**Bos taurus RANBP1 (Ran-specific GTPase-activating protein)**

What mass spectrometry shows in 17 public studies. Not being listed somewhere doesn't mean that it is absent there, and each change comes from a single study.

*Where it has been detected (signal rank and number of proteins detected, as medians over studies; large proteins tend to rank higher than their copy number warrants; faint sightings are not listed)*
• myoblasts [#540 of 4800 (1 study)]
• testis [#560 of 4400 (1 study)]
• corpus luteum [#350 of 1700 (1 study)]
• blastocyst [#460 of 2300 (1 study)]
• cumulus cells [#440 of 2100 (1 study)]
• submandibular gland [#620 of 3100 (1 study)]
• vitreous humor [#450 of 1200 (1 study)]
• rumen wall [#320 of 560 (1 study)]
• endometrial epithelial cells [#580 of 1700 (1 study)]
• MDBK cells (Bos taurus with Caprine alphaherpesvirus 1) [#880 of 3100 (1 study)]
• MDBK cells [#890 of 3100 (1 study)]
• rumen epithelium [#900 of 3000 (1 study)]
• granulosa cells [#1200 of 4100 (1 study)]
• anterior pituitary [#1200 of 3800 (1 study)]
• arcuate nucleus [#1600 of 4300 (1 study)]
• kidney [#2400 of 5200 (1 study)]

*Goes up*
• blastocyst vs 8-12 cell stage [pools of 4 in vivo-developed embryos from Holstein donor cows]: 4.8× (n=4)

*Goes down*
• pregnancy month >7 vs month 1-2 [corpus luteum of German Fleckvieh dairy cows]: 1.7× (n=8)
• conventional differentiation medium vs undifferentiated myoblasts in myoblast medium [primary bovine myoblast lines derived from skeletal muscle and expanded in culture]: 1.6× (n=2)

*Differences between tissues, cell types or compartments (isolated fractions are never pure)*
• endometrium vs oviduct [Bos taurus decellularized extracellular matrix]: 1.9× lower (n=10)